## Rad51 (DNA repair protein RAD51 homolog) in Rattus norvegicus

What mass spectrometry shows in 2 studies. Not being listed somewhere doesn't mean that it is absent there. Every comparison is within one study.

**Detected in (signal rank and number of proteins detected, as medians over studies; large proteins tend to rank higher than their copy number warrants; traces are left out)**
  PC12 cells: no. 1200 of 3900 (1 study)
  heart primordium: no. 3000 of 7200 (1 study)
  primitive heart tube: no. 4300 of 7100 (1 study)